== Rat intestinal acylcarnitines after oral triolein versus water in sham-operated animals ==

Sham-operated rats, the controls for vertical sleeve gastrectomy, were given either glycerol trioleate (triolein, a triglyceride of oleic acid) or water by gavage and killed 2 h later, and acylcarnitines were measured in the intestine. Acylcarnitines carry acyl groups into mitochondria for beta-oxidation, so their levels serve as a readout of intestinal fatty acid oxidation after a fat load.

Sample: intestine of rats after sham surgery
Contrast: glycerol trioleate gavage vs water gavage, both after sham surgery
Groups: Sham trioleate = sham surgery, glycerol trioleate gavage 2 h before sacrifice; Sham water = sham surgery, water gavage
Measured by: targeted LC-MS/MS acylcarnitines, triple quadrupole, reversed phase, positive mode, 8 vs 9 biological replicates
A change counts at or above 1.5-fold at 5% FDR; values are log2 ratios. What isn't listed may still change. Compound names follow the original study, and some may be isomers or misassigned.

Of 30 compounds compared, 8 were higher and 5 lower in “Sham trioleate” than in “Sham water”.

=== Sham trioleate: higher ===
CAR 8:1: +2.8, 8/8 agree; CAR 18:2;OH: +1.2, 8/8 agree; CAR 18:2: +1.2, 8/8 agree; CAR 20:1: +0.9, 8/8 agree; CAR 10:1: +0.9, 7/8 agree; CAR 8:0: +0.8, 8/8 agree; CAR 5:0;DC: +0.8, 7/8 agree; CAR 20:2: +0.8, 8/8 agree.

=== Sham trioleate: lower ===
CAR 20:4: -1.8, 8/8 agree; CAR 14:2: -1.2, 8/8 agree; CAR 12:1: -1.0, 8/8 agree; CAR 14:0: -0.7, 8/8 agree; CAR 5:0: -0.6, 8/8 agree.

The largest rise is in CAR 8:1, a very minor species whose fold change rests on small amounts. Several long-chain unsaturated species, including linoleoylcarnitine, its hydroxylated form and eicosenoylcarnitine, are higher after the fat load, while arachidonoylcarnitine falls. Oleoylcarnitine, the direct product of the gavaged fatty acid, did not pass the test for change.